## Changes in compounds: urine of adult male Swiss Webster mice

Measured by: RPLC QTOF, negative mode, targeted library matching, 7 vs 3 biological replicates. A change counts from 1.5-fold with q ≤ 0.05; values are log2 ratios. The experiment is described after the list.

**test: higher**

| compound | log2 fold change | replicates agreeing | q |
| --- | --- | --- | --- |
| Indoxyl sulfate | +8.8 | 7/7 | 2e-10 |
| Malic acid | +3.0 | 7/7 | 0.0001 |
| Pyruvic acid | +3.0 | 7/7 | 0.01 |
| Hydroxyphenyllactic acid | +2.3 | 7/7 | 0.0002 |
| 3-Phenyllactic acid | +2.0 | 7/7 | 0.0002 |
| Citric acid or Isocitric acid | +1.6 | 7/7 | 0.02 |
| N-Acetylmethionine | +1.5 | 7/7 | 0.01 |
| Gulonic acid gamma-lactone | +1.3 | 7/7 | 0.005 |
| N-Acetylleucine | +1.3 | 7/7 | 0.05 |
| Indolelactic acid | +1.3 | 7/7 | 0.001 |
| 4-Hydroxyphenylacetic acid | +1.0 | 7/7 | 0.01 |
| N-Acetylglutamic acid | +0.6 | 7/7 | 0.01 |

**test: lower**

| molecule | log2 fold change | replicates agreeing | q |
| --- | --- | --- | --- |
| Ascorbic acid or Glucuronolactone | -1.2 | 7/7 | 0.0004 |
| Methyl beta-galactoside | -1.1 | 7/7 | 0.01 |
| 4-Pyridoxic acid | -0.9 | 7/7 | 0.004 |
| m-Hydroxyhippuric acid | -0.9 | 7/7 | 0.005 |
| Kynurenic acid | -0.9 | 7/7 | 0.001 |
| 6-Hydroxynicotinic acid | -0.8 | 7/7 | 0.01 |
| Isethionic acid | -0.8 | 7/7 | 0.006 |
| Allantoin | -0.7 | 7/7 | 0.03 |
| Xanthurenic acid | -0.6 | 7/7 | 0.01 |

The comparison: five-member bacterial community vs germ-free. Germ-free adult male Swiss Webster mice were either left germ-free or colonized with Bacteroides thetaiotaomicron, Collinsella aerofaciens, Eubacterium rectale, Parabacteroides distasonis and Edwardsiella tarda for four weeks, and their urine was compared. Urine metabolites that depend on gut microbes show how bacterial products are absorbed, modified by the host and excreted.

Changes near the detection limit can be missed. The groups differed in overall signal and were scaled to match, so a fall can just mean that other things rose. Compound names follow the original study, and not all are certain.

Indoxyl sulfate shows by far the largest rise. It comes from indole that bacteria release from tryptophan, which the host then oxidizes and sulfates. Aromatic lactic acids (hydroxyphenyllactic, phenyllactic and indolelactic acids), which bacteria can form by reducing aromatic amino acids, also increase.